# Os06g0678800 (Os06g0678800 protein) in Oryza sativa

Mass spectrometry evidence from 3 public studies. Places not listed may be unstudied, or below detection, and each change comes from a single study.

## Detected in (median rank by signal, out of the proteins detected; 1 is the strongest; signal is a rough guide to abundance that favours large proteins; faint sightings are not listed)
shoot  #1800 of 4300 (1 study)
shoot (Oryza sativa with Rhizoctonia solani)  #1900 of 4300 (1 study)
leaf  #3500 of 7700 (2 studies, 2900 to 4000)